**ATP synthase subunit a (atpB), Flavobacterium johnsoniae**

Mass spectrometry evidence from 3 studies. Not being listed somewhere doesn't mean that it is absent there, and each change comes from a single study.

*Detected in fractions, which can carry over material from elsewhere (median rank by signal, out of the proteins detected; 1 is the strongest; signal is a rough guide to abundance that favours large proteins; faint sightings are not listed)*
- cultured cells, outer membrane; rank 220 of 1800 (1 study)
- cultured cells, soluble fraction; rank 280 of 2400 (1 study)
- cultured cells, membranes; rank 290 of 1700 (2 studies, 140 to 440)